Title: Coiled-coil domain-containing protein 152 (CCDC152) in Homo sapiens

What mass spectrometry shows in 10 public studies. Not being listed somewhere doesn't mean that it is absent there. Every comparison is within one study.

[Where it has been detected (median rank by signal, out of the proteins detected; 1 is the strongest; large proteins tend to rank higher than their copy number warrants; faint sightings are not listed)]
- cerebral cortex: #1900 of 3700 (1 study)
- cerebellum: #2400 of 3800 (1 study)
- germinal vesicle oocytes: #3100 of 6000 (1 study)
- embryoid bodies: #5400 of 9500 (1 study)
- induced pluripotent stem cells: #5400 of 9600 (1 study)
- iPSC-derived cardiomyocytes: #5800 of 11000 (1 study)
- U2OS cells: #5100 of 7800 (2 studies, 5000 to 5100)
- 1321N1 cells: #7400 of 11000 (1 study)

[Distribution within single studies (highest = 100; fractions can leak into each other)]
- MOLT-14 cells 100, MHH-CALL-2 cells 46, PF-382 cells 45, Kasumi-10 cells 42, down to BE-13 cells 5

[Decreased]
- embryoid body differentiation vs undifferentiated stem cells [embryoid bodies differentiated from human HS980 embryonic stem cells vs human HS980 embryonic stem cells]: 1.7x (n=3)
- day 4 vs day 0 of neuronal differentiation [H9 human embryonic stem cells differentiating into induced neurons by NGN2 induction]: 1.4x (n=2)
- day 8 vs day 0 of neuronal differentiation [H9 human embryonic stem cells differentiating into induced neurons by NGN2 induction]: 2x (n=2)
- day 10 vs day 0 of neuronal differentiation [H9 human embryonic stem cells differentiating into induced neurons by NGN2 induction]: 2.2x (n=2)
- day 12 vs day 0 of neuronal differentiation [H9 human embryonic stem cells differentiating into induced neurons by NGN2 induction]: 2.3x (n=2)
- day 7 of neuronal differentiation vs undifferentiated iPSCs [human KOLF2.1J iPSCs differentiated into neurons in culture]: 5.2x (n=5)
- day 10 of neuronal differentiation vs undifferentiated iPSCs [human KOLF2.1J iPSCs differentiated into neurons in culture]: 2x (n=5)